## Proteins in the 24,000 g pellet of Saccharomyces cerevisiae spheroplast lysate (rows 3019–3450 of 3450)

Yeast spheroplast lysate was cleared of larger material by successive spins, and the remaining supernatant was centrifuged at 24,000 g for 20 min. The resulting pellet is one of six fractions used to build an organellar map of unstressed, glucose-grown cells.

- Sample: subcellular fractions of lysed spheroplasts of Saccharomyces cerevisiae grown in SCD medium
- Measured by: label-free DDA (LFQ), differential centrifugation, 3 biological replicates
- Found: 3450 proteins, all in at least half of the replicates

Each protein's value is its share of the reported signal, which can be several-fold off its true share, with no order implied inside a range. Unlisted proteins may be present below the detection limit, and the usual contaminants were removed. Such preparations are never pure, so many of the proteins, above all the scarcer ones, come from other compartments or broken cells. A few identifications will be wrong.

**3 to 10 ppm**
- ADF1 [Q2V2Q1] — annotated in: nucleus
- ADI1 [Q03677] — annotated in: cytoplasm and nucleus
- AHC1 [Q12433] — annotated in: cytoplasm and nucleus
- AHC2 [P25649] — annotated in: cytoplasm and nucleus
- AIM17 [P23180] — annotated in: mitochondrion
- ALG13 [P53178] — annotated in: endoplasmic reticulum
- ALG14 [P38242] — annotated in: endoplasmic reticulum and nucleus
- ALG3 [P38179] — annotated in: endoplasmic reticulum
- ALG5 [P40350] — annotated in: endoplasmic reticulum
- ALG6 [Q12001] — annotated in: endoplasmic reticulum
- ALK2 [P32789]
- AMN1 [P38285] — annotated in: cytoplasm and nucleus
- AOS1 [Q06624]
- APC5 [Q08683] — annotated in: nucleus
- APC9 [Q12107] — annotated in: cytoplasm and nucleus
- AQR1 [P53943] — annotated in: membrane
- ARO9 [P38840] — annotated in: cytoplasm
- ART10 [P18634] — annotated in: cytoplasm
- ART5 [P53244]
- ASH1 [P34233] — annotated in: nucleus
- ASM4 [Q05166] — annotated in: nucleus and nuclear pore complex
- ATF1 [P40353] — annotated in: lipid droplet and endoplasmic reticulum
- ATG11 [Q12527] — annotated in: preautophagosomal structure membrane and vacuole
- ATG18 [P43601] — annotated in: preautophagosomal structure membrane and vacuole
- ATG21 [Q02887] — annotated in: cytoplasm and vacuole
- ATG9 [Q12142] — annotated in: preautophagosomal structure membrane and cytoplasmic vesicle membrane
- AVL9 [Q12500] — annotated in: cytoplasm
- AVO2 [Q04749] — annotated in: cell membrane and vacuole
- AVT3 [P36062] — annotated in: vacuole
- AXL2 [P38928] — annotated in: cell membrane
- AZF1 [P41696] — annotated in: nucleus and cytoplasm
- BAT2 [P47176] — annotated in: cytoplasm
- BCK2 [P33306]
- BEM4 [P39011] — annotated in: nucleus and cytoplasm
- BER1 [Q06688] — annotated in: cytoplasm and cytoskeleton
- BET2 [P20133]
- BET4 [Q00618]
- BNA5 [Q05979] — annotated in: cytoplasm and nucleus
- BNA7 [Q04066]
- BOR1 [P53838] — annotated in: cell membrane and vacuole
- BPH1 [P25356] — annotated in: cytoplasm and membrane
- BRE2 [P43132] — annotated in: nucleus and chromosome
- BTS1 [Q12051] — annotated in: cytoplasm
- BUD14 [P27637]
- BUD31 [P25337] — annotated in: nucleus
- BUD7 [Q08754] — annotated in: Golgi
- BUD9 [P53226] — annotated in: cell membrane and bud neck
- BYE1 [P36106] — annotated in: nucleus
- CAB3 [P36076] — annotated in: cytoplasm
- CAD1 [P24813] — annotated in: cytoplasm and nucleus
- CAR2 [P07991] — annotated in: cytoplasm
- CDC123 [Q05791] — annotated in: cytoplasm
- CDC40 [P40968] — annotated in: nucleus
- CDC5 [P32562] — annotated in: cytoplasm and cytoskeleton
- CHA1 [P25379] — annotated in: mitochondrion
- CHL1 [P22516] — annotated in: nucleus
- CIN2 [P46670] — annotated in: cytoplasm and cytoskeleton
- CLB2 [P24869]
- CMC2 [Q3E7A4] — annotated in: mitochondrion
- CNA1 [P23287]
- COA6 [Q3E846] — annotated in: cytoplasm and nucleus
- CTF4 [Q01454] — annotated in: nucleus
- CTS2 [Q06350] — annotated in: secreted
- CWC22 [P53333] — annotated in: cytoplasm and nucleus
- CWC25 [P53854] — annotated in: nucleus
- DAS2 [Q12084] — annotated in: cytoplasm and nucleus
- DDI1 [P40087] — annotated in: cytoplasm and cell membrane
- DEG1 [P31115] — annotated in: nucleus
- DFG10 [P40526] — annotated in: endoplasmic reticulum
- DGR2 [P32330]
- DOA1 [P36037] — annotated in: nucleus and cytoplasm
- DOA4 [P32571] — annotated in: cytoplasm and late endosome membrane
- DOC1 [P53068] — annotated in: cytoplasm and nucleus
- DOG2/DOG1 [P38773]
- DPB11 [P47027] — annotated in: nucleus
- DSC2 [Q08232] — annotated in: membrane
- DUF1 [Q99247] — annotated in: cytoplasm
- DUR1,2 [P32528]
- DUS1 [P53759]
- ECI1 [Q05871] — annotated in: peroxisome
- ECT1 [P33412] — annotated in: cytoplasm and nucleus
- EFM3 [P47163] — annotated in: cytoplasm
- ELC1 [Q03071] — annotated in: cytoplasm and nucleus
- ENV10 [Q99382] — annotated in: endoplasmic reticulum
- ENV11 [P53246] — annotated in: nucleus
- EOS1 [P53938] — annotated in: endoplasmic reticulum
- ERV1 [P27882] — annotated in: mitochondrion
- ESC1 [Q03661] — annotated in: nucleus
- ETP1 [P38748] — annotated in: cytoplasm
- FAD1 [P38913] — annotated in: cytoplasm
- FAR11 [P53917]
- FAU1 [P40099] — annotated in: mitochondrion
- FEX2/FEX1 [Q08991] — annotated in: cell membrane
- FIN1 [Q03898] — annotated in: nucleus and cytoplasm
- FMP42 [Q04991] — annotated in: vacuole
- FRE4 [P53746] — annotated in: cell membrane
- FYV6 [P53913] — annotated in: nucleus and chromosome
- GAB1 [P41733] — annotated in: endoplasmic reticulum
- GAL80 [P04387]
- GCR2 [Q01722] — annotated in: nucleus
- GDS1 [P41913]
- GEA1 [P47102] — annotated in: cytoplasm and cytosol
- GGA1 [Q06336] — annotated in: Golgi
- GIS4 [Q04233] — annotated in: cytoplasm
- GON7 [P46984] — annotated in: nucleus and chromosome
- GPA2 [P10823] — annotated in: cell membrane
- GPC1 [P48236] — annotated in: membrane
- GPI12 [P23797] — annotated in: endoplasmic reticulum
- GPI13 [Q07830] — annotated in: endoplasmic reticulum
- GPM3 [Q12326]
- GTB1 [Q04924] — annotated in: endoplasmic reticulum
- GUP1 [P53154] — annotated in: cell membrane and endoplasmic reticulum
- GYL1 [Q04322] — annotated in: cytoplasm and bud
- GYP7 [P48365] — annotated in: cytoplasm
- HEH2 [Q03281] — annotated in: nucleus
- HLR1 [Q04429] — annotated in: cytoplasm
- HMX1 [P32339] — annotated in: endoplasmic reticulum
- HOS1 [Q12214] — annotated in: nucleus
- HRD3 [Q05787] — annotated in: endoplasmic reticulum
- HRT3 [Q12347]
- HSK3 [P69852] — annotated in: nucleus and cytoplasm
- HSM3 [P38348] — annotated in: cytoplasm
- HSV2 [P50079] — annotated in: endosome membrane and prevacuolar compartment membrane
- IAH1 [P41734]
- IFH1 [P39520] — annotated in: nucleus
- INN1 [P53901] — annotated in: bud neck
- IST3 [P40565] — annotated in: cytoplasm and nucleus
- ISU1 [Q03020] — annotated in: mitochondrion
- IZH2 [Q12442] — annotated in: membrane
- JIP4 [Q03361]
- JJJ3 [P47138] — annotated in: cytoplasm and nucleus
- KAP114 [P53067] — annotated in: cytoplasm and nucleus
- KCC4 [P25389] — annotated in: bud neck
- KRE5 [P22023] — annotated in: endoplasmic reticulum
- LCB5 [Q06147] — annotated in: Golgi
- LIN1 [P38852] — annotated in: nucleus
- LIP1 [Q03579] — annotated in: endoplasmic reticulum
- LRE1 [P25579]
- LRO1 [P40345] — annotated in: endoplasmic reticulum and nucleus
- LSB6 [P42951] — annotated in: cell membrane and vacuole
- LST7 [P53237]
- MAC1 [P35192] — annotated in: nucleus
- MAG1 [P22134] — annotated in: nucleus
- MEH1 [Q02205] — annotated in: vacuole
- MET10 [P39692]
- MET12 [P46151]
- MET5 [P47169] — annotated in: cytoplasm
- MFG1 [Q07684] — annotated in: nucleus
- MGA2 [P40578] — annotated in: membrane
- MID2 [P36027] — annotated in: cell membrane
- MKK1 [P32490]
- MKK2 [P32491]
- MKS1 [P34072] — annotated in: nucleus
- MLF3 [P32047] — annotated in: cytoplasm
- MNN4 [P36044] — annotated in: Golgi
- MNT4 [P53745] — annotated in: membrane
- MOD5 [P07884] — annotated in: cytoplasm and mitochondrion
- MON1 [P53129] — annotated in: endosome and multivesicular body membrane
- MPC3 [P53311] — annotated in: mitochondrion
- MSB3 [P48566] — annotated in: cytoplasm and bud
- MSC3 [Q05812] — annotated in: cell membrane
- MSN5 [P52918]
- MSP1 [P28737] — annotated in: mitochondrion and peroxisome
- MSS51 [P32335] — annotated in: mitochondrion
- MST28/MST27 [P39552] — annotated in: endoplasmic reticulum and Golgi
- MTO1 [P53070] — annotated in: mitochondrion
- MUM2 [P38236] — annotated in: cytoplasm and nucleus
- MUS81 [Q04149] — annotated in: nucleus
- MXR2 [P25566]
- NBP35 [P52920] — annotated in: cytoplasm and nucleus
- NCS6 [P53088] — annotated in: cytoplasm and mitochondrion
- NDC80 [P40460] — annotated in: nucleus and chromosome
- NHA1 [Q99271] — annotated in: cell membrane
- NNF1 [P47149] — annotated in: nucleus and chromosome
- NNF2 [P53253] — annotated in: endoplasmic reticulum
- NRT1 [Q08485] — annotated in: cell membrane
- NUP1 [P20676] — annotated in: nucleus and nuclear pore complex
- NUP100 [Q02629] — annotated in: nucleus and nuclear pore complex
- NUP120 [P35729] — annotated in: nucleus and nuclear pore complex
- NUP170 [P38181] — annotated in: nucleus and nuclear pore complex
- NUP192 [P47054] — annotated in: nucleus and nuclear pore complex
- NUP42 [P49686] — annotated in: nucleus and nuclear pore complex
- NUP53 [Q03790] — annotated in: nucleus and nuclear pore complex
- NUP60 [P39705] — annotated in: nucleus and nuclear pore complex
- NUP82 [P40368] — annotated in: nucleus and nuclear pore complex
- OGG1 [P53397] — annotated in: nucleus
- OKP1 [P53298] — annotated in: nucleus and chromosome
- OTU1 [P43558] — annotated in: cytoplasm and nucleus
- OXP1 [P28273] — annotated in: cytoplasm
- PAH1 [P32567] — annotated in: cytoplasm and nucleus
- PBN1 [P25580] — annotated in: endoplasmic reticulum
- PDE1 [P22434]
- PDR12 [Q02785] — annotated in: cell membrane
- PEP7 [P32609] — annotated in: vacuole
- PER33 [Q12144] — annotated in: endoplasmic reticulum and nucleus
- PEX1 [P24004] — annotated in: cytoplasm and cytosol
- PEX6 [P33760] — annotated in: cytoplasm and cytosol
- PEX7 [P39108] — annotated in: cytoplasm and cytosol
- PFA3 [P42836] — annotated in: vacuole
- PGA1 [P53896] — annotated in: endoplasmic reticulum
- PHB2 [P50085] — annotated in: mitochondrion
- PHD1 [P36093] — annotated in: nucleus
- PIB2 [P53191] — annotated in: vacuole
- PIF1 [P07271] — annotated in: nucleus and nucleolus
- PKH1 [Q03407]
- PKP2 [P53170] — annotated in: mitochondrion
- PLB2 [Q03674] — annotated in: secreted and cell wall
- PLP1 [Q04004] — annotated in: cytoplasm
- PML1 [Q07930] — annotated in: cytoplasm and nucleus
- PMT3 [P47190] — annotated in: endoplasmic reticulum
- PMT7 [Q06644] — annotated in: endoplasmic reticulum
- POM152 [P39685] — annotated in: nucleus and nuclear pore complex
- POP4 [P38336] — annotated in: nucleus
- PPZ2 [P33329]
- PRP16 [P15938] — annotated in: nucleus
- PRP31 [P49704] — annotated in: nucleus
- PSD2 [P53037] — annotated in: Golgi and endosome membrane
- PTC5 [Q12511] — annotated in: mitochondrion
- PTH2 [P34222] — annotated in: cytoplasm
- PXL1 [P36166]
- QDR3 [P38227] — annotated in: cell membrane
- RAD10 [P06838] — annotated in: nucleus
- RAD2 [P07276] — annotated in: nucleus
- RAD33 [Q04231] — annotated in: nucleus
- RAD53 [P22216] — annotated in: nucleus
- RAM2 [P29703] — annotated in: cytoplasm
- RAV2 [Q03956] — annotated in: cytoplasm and early endosome membrane
- RBK1 [P25332] — annotated in: cytoplasm and nucleus
- RDS2 [P19541] — annotated in: cytoplasm and nucleus
- REV1 [P12689] — annotated in: nucleus and mitochondrion
- REX2 [P54964] — annotated in: mitochondrion
- RFM1 [Q12192] — annotated in: nucleus
- RFS1 [P38234] — annotated in: cytoplasm and membrane raft
- RFX1 [P48743]
- RGL1 [Q12194]
- RHB1 [P25378] — annotated in: cell membrane
- RIM13 [Q03792]
- RKM1 [Q08961] — annotated in: cytoplasm and nucleus
- RKM5 [Q12367]
- RMD1 [Q03441] — annotated in: cytoplasm
- RMI1 [Q02685] — annotated in: cytoplasm and nucleus
- ROY1 [Q04847] — annotated in: cytoplasm and nucleus
- RPM2 [Q02773] — annotated in: mitochondrion
- RRN6 [P32786] — annotated in: cytoplasm and nucleus
- RTP1 [Q12751] — annotated in: cytoplasm
- RTS2 [P40962] — annotated in: nucleus
- SAE2 [P46946] — annotated in: cytoplasm and nucleus
- SAK1 [P38990] — annotated in: cytoplasm
- SAP185 [P40856]
- SAP190 [P36123] — annotated in: cytoplasm
- SAS2 [P40963] — annotated in: cytoplasm and nucleus
- SBE2 [P42223] — annotated in: Golgi
- SCD5 [P34758] — annotated in: membrane
- SCS22 [Q6Q595] — annotated in: membrane
- SDC1 [Q03323] — annotated in: nucleus
- SDT1 [P53078]
- SEC2 [P17065] — annotated in: bud neck and bud tip
- SEC20 [P28791] — annotated in: endoplasmic reticulum
- SEC39 [Q12745] — annotated in: endoplasmic reticulum
- SET1 [P38827] — annotated in: nucleus and chromosome
- SHQ1 [P40486] — annotated in: nucleus
- SIA1 [Q12212]
- SIP1 [P32578] — annotated in: cytoplasm and vacuole
- SIR1 [P21691] — annotated in: nucleus and chromosome
- SIS2 [P36024] — annotated in: nucleus and cytoplasm
- SIW14 [P53965] — annotated in: cytoplasm
- SLD3 [P53135] — annotated in: nucleus
- SLN1 [P39928] — annotated in: cell membrane
- SLO1 [Q3E784]
- SML1 [Q04964] — annotated in: nucleus and cytoplasm
- SMP3 [Q04174] — annotated in: endoplasmic reticulum
- SNM1 [P40993] — annotated in: nucleus
- SPC110 [P32380] — annotated in: nucleus and cytoplasm
- SPC19 [Q03954] — annotated in: nucleus and cytoplasm
- SPO7 [P18410] — annotated in: endoplasmic reticulum and nucleus
- SPP1 [Q03012] — annotated in: nucleus
- SPT23 [P35210]
- SRN2 [Q99176] — annotated in: cytoplasm and endosome
- SSH4 [P32343] — annotated in: vacuole and endosome membrane
- SSK2 [P53599]
- SSN8 [P47821] — annotated in: nucleus
- SSY5 [P47002] — annotated in: cell membrane
- STB4 [P50104] — annotated in: nucleus
- STP22 [P25604] — annotated in: cytoplasm and endosome
- STU1 [P38198] — annotated in: nucleus and cytoplasm
- SWC7 [Q06707] — annotated in: nucleus
- SWH1 [P35845] — annotated in: Golgi and nucleus
- SYG1 [P40528] — annotated in: cell membrane
- TDH1 [P00360] — annotated in: cytoplasm
- TEA1 [P47988] — annotated in: nucleus
- TEL1 [P38110] — annotated in: nucleus and chromosome
- TEL2 [P53038] — annotated in: nucleus and chromosome
- TGL5 [Q12043] — annotated in: lipid droplet
- THI80 [P35202]
- TIM13 [P53299] — annotated in: mitochondrion
- TIP41 [Q12199] — annotated in: cytoplasm and nucleus
- TMC1 [Q08422] — annotated in: nucleus
- TMS1 [Q12116] — annotated in: membrane
- TOP3 [P13099]
- TPK1 [P06244] — annotated in: cytoplasm and nucleus
- TPO4 [Q12256] — annotated in: cell membrane
- TRM9 [P49957] — annotated in: cytoplasm and nucleus
- TUB4 [P53378] — annotated in: cytoplasm and cytoskeleton
- TYW3 [P53177]
- UBA2 [P52488] — annotated in: nucleus
- UBP12 [P39538]
- UBP13 [P38187]
- UBP5 [P39944]
- URC2 [Q04411] — annotated in: cytoplasm and nucleus
- URH1 [Q04179] — annotated in: cytoplasm and nucleus
- USB1 [Q12208] — annotated in: nucleus and mitochondrion
- VHR1 [P40522] — annotated in: cytoplasm and nucleus
- VPS28 [Q02767] — annotated in: cytoplasm and endosome
- VPS62 [P53285] — annotated in: membrane
- VPS64 [Q03944] — annotated in: endoplasmic reticulum
- VPS75 [P53853] — annotated in: nucleus
- VTA1 [Q06263] — annotated in: cytoplasm and endosome membrane
- XKS1 [P42826] — annotated in: cytoplasm
- YBL055C [P34220] — annotated in: cytoplasm
- YBL086C [P38177]
- YBP2 [P53169] — annotated in: cytoplasm
- YBR241C [P38142] — annotated in: vacuole
- YCL049C [P25577]
- YCR023C [P25351] — annotated in: membrane
- YDL177C [Q12257]
- YDL180W [Q12301] — annotated in: vacuole
- YDR262W [Q12331] — annotated in: vacuole
- YDR444W [Q04093] — annotated in: cytoplasm
- YEA4 [P40004] — annotated in: endoplasmic reticulum
- YEL025C [P39991] — annotated in: membrane
- YEL043W [P32618]
- YEL1 [P34225] — annotated in: cytoplasm and cell membrane
- YER010C [P40011]
- YER152C [P10356]
- YFR016C [P43597]
- YFR018C [P43599]
- YGK1 [P53144]
- YGL108C [P53139] — annotated in: cytoplasm and cytosol
- YGL114W [P53134] — annotated in: membrane
- YGP1 [P38616] — annotated in: secreted
- YGR111W [P53265]
- YHL008C [P38750] — annotated in: membrane
- YHR097C [P38809] — annotated in: cytoplasm and nucleus
- YHR138C [P38841]
- YHR202W [P38887] — annotated in: vacuole
- YIL001W [P40560]
- YJL068C [P40363] — annotated in: cytoplasm
- YJR096W [P47137]
- YJR112W-A [Q3E743] — annotated in: membrane
- YJR124C [P47159] — annotated in: membrane
- YJR142W [P47173]
- YKL075C [P36083]
- YKL100C [P34248] — annotated in: membrane and endoplasmic reticulum
- YKR078W [P36158]
- YLL054C [Q12244] — annotated in: nucleus
- YLR001C [Q07895] — annotated in: vacuole
- YLR326W [Q06170] — annotated in: membrane
- YML096W [Q04489] — annotated in: cytoplasm
- YMR124W [P39523]
- YMR130W [Q04223]
- YMR160W [Q03823]
- YNL040W [P53960]
- YNL095C [P53932] — annotated in: membrane
- YOR1 [P53049] — annotated in: cell membrane
- YOR385W [Q08909] — annotated in: cytoplasm
- YOS9 [Q99220] — annotated in: endoplasmic reticulum
- YPL067C [Q02754] — annotated in: cytoplasm
- YPL162C [Q12042] — annotated in: vacuole
- YPQ2 [Q06328] — annotated in: vacuole
- YPR098C [Q06089] — annotated in: mitochondrion
- YPR127W [Q06494] — annotated in: cytoplasm and nucleus
- YPT11 [P48559] — annotated in: endoplasmic reticulum and bud tip
- YPT35 [P38815] — annotated in: endosome membrane and vacuole
- YRB30 [P53107] — annotated in: cytoplasm and nucleus
- YSC84 [P32793] — annotated in: cytoplasm and cytoskeleton
- YSF3 [P0C074] — annotated in: nucleus
- ZDS1 [P50111] — annotated in: cytoplasm
- ZNG1 [P53729]

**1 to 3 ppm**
- AFG3 [P39925] — annotated in: mitochondrion
- ALD2 [P47771] — annotated in: cytoplasm
- ARO10 [Q06408] — annotated in: cytoplasm
- BOL1 [Q3E793] — annotated in: mitochondrion
- BUB2 [P26448] — annotated in: cytoplasm and cytoskeleton
- CAF4 [P36130] — annotated in: mitochondrion
- CNM67 [P53865] — annotated in: cytoplasm and cytoskeleton
- COS9 [P36034] — annotated in: membrane
- DIA1 [P54005] — annotated in: cytoplasm
- DML1 [Q03652] — annotated in: cytoplasm and mitochondrion
- ECM3 [Q99252] — annotated in: endoplasmic reticulum
- FIS1 [P40515] — annotated in: mitochondrion
- FMP27 [Q06179] — annotated in: cell membrane and endoplasmic reticulum
- FOL3 [Q12676] — annotated in: cytoplasm
- FZO1 [P38297] — annotated in: mitochondrion
- GOR1 [P53839] — annotated in: cytoplasm and nucleus
- GSH1 [P32477]
- GTT3 [P39996] — annotated in: nucleus
- HSP31 [Q04432] — annotated in: cytoplasm and p-body
- INM1 [P38710] — annotated in: cytoplasm and nucleus
- ISN1 [Q99312]
- KHA1 [P40309] — annotated in: membrane
- LAM5 [P43560] — annotated in: endoplasmic reticulum
- MLP1 [Q02455] — annotated in: nucleus and nuclear pore complex
- MSS4 [P38994] — annotated in: cell membrane
- NIT2 [P47016] — annotated in: cytoplasm and mitochondrion
- NUD1 [P32336] — annotated in: cytoplasm and cytoskeleton
- OPY1 [P38271] — annotated in: cell membrane and cytoplasm
- PPH3 [P32345] — annotated in: cytoplasm and nucleus
- PSD1 [P39006] — annotated in: mitochondrion and lipid droplet
- PSY2 [P40164] — annotated in: nucleus
- PTC7 [P38797] — annotated in: mitochondrion
- RSF1 [Q05043] — annotated in: cytoplasm and nucleus
- SAP155 [P43612] — annotated in: cytoplasm
- SLM5 [P25345] — annotated in: mitochondrion
- SPC72 [P39723] — annotated in: cytoplasm and cytoskeleton
- SRC1 [Q03707] — annotated in: nucleus
- TCO89 [Q08921] — annotated in: cell membrane and vacuole
- TRM12 [Q04235] — annotated in: cytoplasm
- TRZ1 [P36159] — annotated in: cytoplasm and nucleus
- UBX5 [Q06682] — annotated in: nucleus and cytoplasm
- USE1 [P53146] — annotated in: endoplasmic reticulum
- VHC1 [P38329] — annotated in: vacuole
- VPS38 [Q05919] — annotated in: Golgi and endosome membrane
- YAP3 [P38749] — annotated in: cytoplasm and nucleus
- YGL159W [P53110]
- YOR131C [Q12486] — annotated in: cytoplasm and nucleus
- YOR238W [Q08634] — annotated in: cytoplasm
- YSP2 [Q06681] — annotated in: mitochondrion and endoplasmic reticulum

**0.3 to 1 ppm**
- CMC1 [P36064] — annotated in: mitochondrion
- LAM1 [P38851] — annotated in: mitochondrion and endoplasmic reticulum
- SAC3 [P46674] — annotated in: nucleus
- SIP3 [P38717] — annotated in: endoplasmic reticulum
- YML082W [Q04533]